alg2 (Alpha-1,3/1,6-mannosyltransferase alg2), Schizosaccharomyces pombe [Q96WW6]

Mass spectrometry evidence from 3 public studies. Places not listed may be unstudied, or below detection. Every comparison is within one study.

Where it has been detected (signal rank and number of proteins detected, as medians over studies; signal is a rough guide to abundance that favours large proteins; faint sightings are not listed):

- cultured cells — rank 1100 of 3000 (2 studies, 1000 to 1100)

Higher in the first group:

- thiamine (5 h, slp1 repression) vs 0 h, in fission yeast p41-nmt1:slp1 cells grown in EMM: 1.7× (n=4)
- thiamine (6 h, slp1 repression) vs 0 h, in fission yeast p41-nmt1:slp1 cells grown in EMM: 2× (n=4)
- phosphate-free medium for 8 h vs before starvation, in Schizosaccharomyces pombe whole-cell lysates: 1.4×
- phosphate-free medium for 12 h vs before starvation, in Schizosaccharomyces pombe whole-cell lysates: 1.3×